pyk Pyruvate kinase in Staphylococcus aureus [Q2FXM9]

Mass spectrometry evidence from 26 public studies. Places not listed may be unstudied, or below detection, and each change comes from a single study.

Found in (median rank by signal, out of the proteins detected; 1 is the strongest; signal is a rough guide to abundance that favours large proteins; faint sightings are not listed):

- cultured cells	rank 27 of 1300 (21 studies, middle half 16 to 59)

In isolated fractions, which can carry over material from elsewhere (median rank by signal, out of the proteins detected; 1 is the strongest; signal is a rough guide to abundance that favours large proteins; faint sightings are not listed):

- cultured cells, cytoplasm	rank 7 of 730 (1 study)
- cultured cells, insoluble fraction	rank 7 of 600 (1 study)
- cultured cells, cell surface	rank 62 of 560 (3 studies, 16 to 81)
- cultured cells, culture medium	rank 88 of 590 (3 studies, 80 to 95)

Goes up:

- ciprofloxacin-sensitive Staphylococcus aureus (strain NCTC 8325 background) | A549 cell infection environment vs TSB medium | 1.6× (n=3)
- Staphylococcus aureus USA300 Lac (JE2) cells | 6 µM L15 (5 h) vs DMSO | 1.6× (n=4)
- Staphylococcus aureus NCTC 8325 bacteria adhered to 3D-printed Ti-6Al-4V ELI surfaces for 8 h | TiO2 nanotube surface vs plain 3D-printed titanium surface | 1.5× (n=3)

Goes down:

- secreted proteins from Staphylococcus aureus USA300 LAC cultures grown in TSB | 6 h vs 3 h of growth | 1.9× (n=4)
- secreted proteins from Staphylococcus aureus USA300 LAC cultures grown in TSB | 16 h vs 3 h of growth | 2.5× (n=4)

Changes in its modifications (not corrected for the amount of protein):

- S198 phosphorylation (Q2FXM9): Staphylococcus aureus NCTC 8325 cells | acidic pH 5.5 vs pH 7.4, wild type | 1.6× lower (n=4)
- T348 phosphorylation (Q2FXM9): Staphylococcus aureus cultures exposed to acidic DMEM | stp deletion vs wild type | 3.6× lower (n=4)
- T490 phosphorylation (Q2FXM9): Staphylococcus aureus NCTC 8325 cells | acidic pH 5.5 vs pH 7.4, wild type | 2.1× higher (n=4)
- T537 phosphorylation (Q2FXM9): Staphylococcus aureus NCTC 8325 cells | acidic pH 5.5 vs pH 7.4, wild type | 18× higher (n=4)